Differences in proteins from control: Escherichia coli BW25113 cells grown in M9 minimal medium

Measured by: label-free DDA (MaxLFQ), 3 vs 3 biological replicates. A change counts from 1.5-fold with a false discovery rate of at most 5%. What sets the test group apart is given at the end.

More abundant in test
Ornithine carbamoyltransferase subunit I (argI) — 3700×, 3/3 agree
Argininosuccinate lyase (argH) — 120×, 3/3 agree
ABC transporter arginine-binding protein 1 (artJ) — 93×, 3/3 agree
Argininosuccinate synthase (argG) — 64×, 3/3 agree
N-acetyl-gamma-glutamyl-phosphate reductase (argC) — 41×, 3/3 agree
Acetylornithine/succinyldiaminopimelate aminotransferase (argD) — 37×, 3/3 agree
Acetylornithine deacetylase (argE) — 37×, 3/3 agree
Arginine transport ATP-binding protein ArtP (artP) — 8.3×, 3/3 agree
Putrescine-binding periplasmic protein PotF (potF) — 5.6×, 3/3 agree
Putative ABC transporter arginine-binding protein 2 (artI) — 5.5×, 3/3 agree
Histidine-binding periplasmic protein (hisJ) — 4.6×, 3/3 agree
Glutamate/gamma-aminobutyrate antiporter (gadC) — 3.8×, 3/3 agree
2-isopropylmalate synthase (leuA) — 3.6×, 3/3 agree
Multidrug resistance protein MdtE (mdtE) — 3.3×, 3/3 agree
Glutaminase 1 (glsA1) — 3.3×, 2/2 agree
Glutamate decarboxylase alpha (gadA) — 3.1×, 3/3 agree
Histidinol-phosphate aminotransferase (hisC) — 2.9×, 3/3 agree
Putrescine aminotransferase (patA) — 2.6×, 3/3 agree
Histidinol dehydrogenase (hisD) — 2.6×, 3/3 agree
NADPH-dependent curcumin reductase (curA) — 2.4×, 3/3 agree
7alpha-hydroxysteroid dehydrogenase (hdhA) — 2.3×, 3/3 agree
Probable hydrolase YcaC (ycaC) — 2.3×, 3/3 agree
Histidine biosynthesis bifunctional protein HisB (hisB) — 2.3×, 3/3 agree
Glutamate synthase [NADPH] small chain (gltD) — 2.2×, 3/3 agree
Peroxiredoxin OsmC (osmC) — 2.2×, 3/3 agree
ATP phosphoribosyltransferase (hisG) — 2.1×, 3/3 agree
Acid stress chaperone HdeB (hdeB) — 2×, 3/3 agree
Fructose-bisphosphate aldolase class 1 (fbaB) — 2×, 3/3 agree
Catalase HPII (katE) — 2×, 3/3 agree
AsmA family protein YhjG (yhjG) — 2×, 3/3 agree
Imidazole glycerol phosphate synthase subunit HisH (hisH) — 1.9×, 3/3 agree
Curved DNA-binding protein (cbpA) — 1.9×, 3/3 agree
Glutamate synthase [NADPH] large chain (gltB) — 1.9×, 3/3 agree
Imidazole glycerol phosphate synthase subunit HisF (hisF) — 1.9×, 3/3 agree
Protein/nucleic acid deglycase 2 (yhbO) — 1.9×, 3/3 agree
4-aminobutyrate aminotransferase GabT (gabT) — 1.9×, 3/3 agree
Aldehyde reductase Ahr (ahr) — 1.8×, 3/3 agree
Probable L,D-transpeptidase ErfK/SrfK (erfK) — 1.8×, 3/3 agree
Transketolase 2 (tktB) — 1.8×, 3/3 agree
Trehalose-6-phosphate synthase (otsA) — 1.8×, 3/3 agree
N-acetylmuramoyl-L-alanine amidase AmiC (amiC) — 1.8×, 3/3 agree
Transaldolase A (talA) — 1.8×, 3/3 agree
Probable L,D-transpeptidase YnhG (ynhG) — 1.8×, 3/3 agree
NAD(P)H dehydrogenase (quinone) (wrbA) — 1.7×, 3/3 agree
Bacterioferritin (bfr) — 1.7×, 3/3 agree
Succinate-semialdehyde dehydrogenase [NADP(+)] GabD (gabD) — 1.7×, 3/3 agree
Probable ketoamine kinase YniA (yniA) — 1.7×, 3/3 agree
Disulfide-bond oxidoreductase YghU (yghU) — 1.6×, 3/3 agree
1-(5-phosphoribosyl)-5-[(5-phosphoribosylamino)methylideneamino] imidazole-4-carboxamide isomerase (hisA) — 1.6×, 3/3 agree
Molybdenum cofactor biosynthesis protein B (moaB) — 1.6×, 3/3 agree
Aldehyde reductase YahK (yahK) — 1.5×, 3/3 agree
D-alanyl-D-alanine carboxypeptidase DacC (dacC) — 1.5×, 3/3 agree
Universal stress protein E (uspE) — 1.5×, 3/3 agree
Molybdopterin synthase catalytic subunit (moaE) — 1.5×, 3/3 agree
Bifunctional NAD(P)H-hydrate repair enzyme Nnr (nnr) — 1.5×, 3/3 agree
Carbamoyl phosphate synthase large chain (carB) — 1.5×, 3/3 agree

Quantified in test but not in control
Flagellin (fliC) — 3/3 replicates
Methyl-accepting chemotaxis protein I (tsr) — 3/3 replicates
Chemotaxis protein CheW (cheW) — 3/3 replicates
Chemotaxis protein CheY (cheY) — 3/3 replicates
Methyl-accepting chemotaxis protein II (tar) — 3/3 replicates
Chemotaxis protein CheA (cheA) — 3/3 replicates
Protein phosphatase CheZ (cheZ) — 3/3 replicates

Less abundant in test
Prophage lipoprotein Bor homolog (borD) — 6.4×, 3/3 agree
DNA-binding protein StpA (stpA) — 2.8×, 3/3 agree
Aspartate carbamoyltransferase regulatory chain (pyrI) — 2.2×, 3/3 agree
DNA protection during starvation protein (dps) — 1.9×, 3/3 agree
Serine transporter SdaC (sdaC) — 1.9×, 2/2 agree
GMP/IMP nucleotidase YrfG (yrfG) — 1.8×, 3/3 agree
Uracil phosphoribosyltransferase (upp) — 1.7×, 3/3 agree
2-iminobutanoate/2-iminopropanoate deaminase (ridA) — 1.6×, 3/3 agree
Phosphoribosylamine--glycine ligase (purD) — 1.6×, 3/3 agree
Succinyl-diaminopimelate desuccinylase (dapE) — 1.6×, 3/3 agree
Cytosine deaminase (codA) — 1.5×, 3/3 agree

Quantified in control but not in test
Arginine repressor (argR) — 3/3 replicates

The comparison: argR deletion vs wild type, both in glucose plus casamino acids. Casamino acids supply most amino acids, including arginine, so in wild-type E. coli the arginine repressor ArgR keeps the arginine biosynthesis genes switched off. Here an argR deletion and its wild-type parent BW25113 were both grown in M9 glucose with casamino acids, and whole-cell proteomes were compared.

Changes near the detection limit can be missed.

Arginine biosynthetic enzymes and the Art arginine transport proteins (ArtJ, ArtI, ArtP) rise strongly in the deletion, together with the putrescine-binding protein PotF and putrescine aminotransferase PatA. Flagellin and the chemotaxis proteins CheA, CheW, CheY, CheZ, Tsr and Tar were detected only in the deletion. Motility often varies between E. coli isolates, so this may be a strain difference rather than an effect of ArgR.